**pgbA – Plasminogen-binding protein PgbA in Helicobacter pylori**

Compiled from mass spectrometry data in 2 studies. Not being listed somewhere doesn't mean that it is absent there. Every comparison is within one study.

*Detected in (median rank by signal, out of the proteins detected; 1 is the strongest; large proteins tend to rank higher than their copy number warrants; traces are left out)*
* cultured cells  #490 of 1100 (2 studies, 420 to 560)

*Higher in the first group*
* shaving supernatant of live Helicobacter pylori strain J99 cells; trypsin shaving vs no trypsin, 10 min, unfixed cells: 9.8× (n=4)
* shaving supernatant of live Helicobacter pylori strain J99 cells; trypsin shaving vs no trypsin, 20 min, unfixed cells: 8.7× (n=4)
* shaving supernatant of live Helicobacter pylori strain J99 cells; trypsin shaving vs no trypsin, 30 min, unfixed cells: 7.5× (n=4)
* shaving supernatant of live Helicobacter pylori strain J99 cells; trypsin shaving vs no trypsin, 10 min, PFA-fixed cells: 28× (n=4); this study has 2 more such comparisons